# Rbm12b1 RNA-binding protein 12B-A, Mus musculus

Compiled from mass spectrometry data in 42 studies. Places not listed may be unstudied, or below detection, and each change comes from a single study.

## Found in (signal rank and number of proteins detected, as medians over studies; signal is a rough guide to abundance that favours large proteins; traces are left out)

marginal zone B cells  no. 1500 of 4900 (1 study)
splenic marginal zone B cells  no. 1500 of 4900 (1 study)
round spermatids  no. 1800 of 7000 (1 study)
Th2 cells  no. 2600 of 7100 (1 study)
spermatogonia  no. 2600 of 7300 (1 study)
lymph node T cells  no. 2600 of 7000 (1 study)
Th17 cells  no. 2400 of 6000 (1 study)
small cell lung cancer cells  no. 2700 of 5700 (1 study)
spermatocytes  no. 3000 of 7000 (1 study)
MIN6 cells  no. 3700 of 8300 (1 study)
CD4+ T cells  no. 3500 of 6200 (2 studies, 2800 to 4200)
naive CD8+ T cells  no. 2900 of 4300 (1 study)
embryonic stem cells  no. 3900 of 7200 (5 studies, 2500 to 4300)
muscle stem cells  no. 3900 of 6900 (1 study)
mini-oocytes  no. 3600 of 6000 (1 study)
embryonic fibroblasts  no. 3900 of 6900 (1 study)
thymus  no. 4300 of 8000 (1 study)
ovary  no. 3800 of 5900 (1 study)
NIH-3T3 cells  no. 4100 of 6800 (1 study)
brain  no. 5200 of 11000 (1 study)
lung  no. 4500 of 8000 (2 studies, 2700 to 6300)
liver  no. 4100 of 6000 (5 studies, 1000 to 5300)
CD8+ T cells  no. 4400 of 6800 (3 studies, 3700 to 5500)
testis  no. 5000 of 8600 (1 study)
kidney  no. 5700 of 11000 (1 study)
colon  no. 5500 of 8800 (1 study)
kidney glomerulus  no. 5900 of 8800 (1 study)
thalamus  no. 6100 of 8800 (1 study)

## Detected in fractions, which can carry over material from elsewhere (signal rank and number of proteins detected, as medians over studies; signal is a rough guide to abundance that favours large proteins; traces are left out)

liver, pericentric heterochromatin  no. 380 of 2100 (1 study)
liver, nucleus  no. 690 of 2800 (1 study)
brain, pericentric heterochromatin  no. 730 of 2800 (1 study)
brain, nucleus  no. 870 of 3100 (1 study)

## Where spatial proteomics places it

nucleus, including nuclear pore complex  cortical neurons
nuclear pore complex/nuclear  primary neurons

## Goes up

activated vs naive, in primary B cells from mouse lymph nodes: 2× (n=3)

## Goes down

TLR9 ligand added vs none, in wild-type B cells stimulated with anti-IgM and anti-CD40, in splenic CD23+ B cells from mice, purified and stimulated in vitro: 1.4× (n=4)
Pkp2 conditional knockout vs control, in right ventricle of mice: 1.6× (n=5)
round spermatids vs late diplotene spermatocytes, in sorted male germ cells from mouse testis: 1.7× (n=3)

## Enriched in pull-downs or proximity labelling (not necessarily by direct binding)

PROX1 pull-down vs IgG control, in chromatin immunoprecipitates from formaldehyde-crosslinked liver of C57BL/6N mice: quantified only in PROX1 (n=4)
wild-type SFPQ pull-down vs empty vector, in co-immunoprecipitations from mouse N2A cells expressing HA-tagged human SFPQ variants or empty vector: 5.8× (n=4)
altSFPQ pull-down vs empty vector, in co-immunoprecipitations from mouse N2A cells expressing HA-tagged human SFPQ variants or empty vector: 3.9× (n=4)
NLS-truncated SFPQ pull-down vs empty vector, in co-immunoprecipitations from mouse N2A cells expressing HA-tagged human SFPQ variants or empty vector: 4.9× (n=4)

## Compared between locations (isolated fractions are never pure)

kidney vs brain, in Mus musculus: 1.4× lower (n=2)
outer nuclear layer vs photoreceptor segments, in control mice, in Mus musculus: 1.9× lower (n=6)